**Schizosaccharomyces pombe Meiotically up-regulated gene 168 protein (mug168)**

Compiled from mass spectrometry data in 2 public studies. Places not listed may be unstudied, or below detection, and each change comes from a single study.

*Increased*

* Schizosaccharomyces pombe whole-cell lysates; phosphate-free medium for 4 h vs before starvation: 1.4x
* Schizosaccharomyces pombe whole-cell lysates; phosphate-free medium for 8 h vs before starvation: 2.6x
* Schizosaccharomyces pombe whole-cell lysates; phosphate-free medium for 12 h vs before starvation: 3.6x
* Schizosaccharomyces pombe whole-cell lysates; phosphate-free medium for 24 h vs before starvation: 5.4x
* culture medium of Schizosaccharomyces pombe cells grown in defined synthetic medium for 12 h; phosphate starvation for 12 h vs phosphate-replete medium: 2.3x (n=3)